# PF3D7_0505100 Trafficking protein particle complex subunit 8, putative in Plasmodium falciparum

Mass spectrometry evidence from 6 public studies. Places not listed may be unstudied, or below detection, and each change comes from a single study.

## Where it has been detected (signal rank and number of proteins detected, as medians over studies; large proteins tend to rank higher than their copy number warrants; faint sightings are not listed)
- cultured cells (Plasmodium falciparum with Homo sapiens): rank 770 of 2500 (1 study)
- asexual blood stage (Plasmodium falciparum with Homo sapiens): rank 1800 of 5900 (1 study)
- gametocytes: rank 1800 of 4300 (1 study)
- cultured cells: rank 1900 of 3800 (2 studies, 1700 to 2200)

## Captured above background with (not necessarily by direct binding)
- click-chemistry pull-downs of alkylated proteins from Plasmodium falciparum-infected human red blood cells | OZ727 probe (1 h) vs DMSO | 78× (n=6)
- streptavidin pull-downs from schizont-stage Plasmodium falciparum NF54 parasites cultured in human erythrocytes | PfSAMS-GFP-BirA pull-down vs wild-type NF54 control pull-down | quantified only in PfSAMS BioID (n=3)